## Caenorhabditis elegans vha-1 (V-type proton ATPase 16 kDa proteolipid subunit c 1)

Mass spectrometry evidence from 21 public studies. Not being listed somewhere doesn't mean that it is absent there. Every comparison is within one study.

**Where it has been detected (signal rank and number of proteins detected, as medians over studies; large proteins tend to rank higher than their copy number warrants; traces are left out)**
* L4 larva: no. 700 of 3800 (2 studies, 540 to 850)
* intestine: no. 570 of 2100 (1 study)
* whole animal: no. 1000 of 5500 (2 studies, 920 to 1200)
* whole body: no. 1100 of 5200 (6 studies, 710 to 1200)
* whole organism: no. 1600 of 4500 (5 studies, 330 to 2600)
* adult worm: no. 1200 of 1900 (1 study)
* larva: no. 1600 of 3300 (1 study)
* young adult: no. 2200 of 5200 (2 studies, 2100 to 2300)

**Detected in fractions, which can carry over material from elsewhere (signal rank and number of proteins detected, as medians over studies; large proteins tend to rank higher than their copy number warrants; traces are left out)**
* L4 larva, mitochondria: no. 320 of 5900 (1 study)

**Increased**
* adult day 10 vs adult day 1 [single whole adult Caenorhabditis elegans worms]: quantified only in Day 10 (n=10)

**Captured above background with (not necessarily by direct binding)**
* TurboID::PRG-1 pull-down vs TurboID::PIE-1 3'UTR control [TurboID proximity-labelling pull-downs from adult Caenorhabditis elegans]: 3.2× (n=3)
* SUTU-7::TurboID pull-down vs rab-3 promoter TurboID control pull-down [streptavidin pull-downs from whole-worm lysates of Caenorhabditis elegans]: 7.7× (n=3)

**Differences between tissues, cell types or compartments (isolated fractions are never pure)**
* gonad vs intestine, single-worm tissue [Caenorhabditis elegans]: 21× lower (n=6)
* gonad vs intestine, tissue pooled from five worms [Caenorhabditis elegans]: 40× lower (n=4)
* gonad vs intestine [Caenorhabditis elegans]: 23× lower (n=3)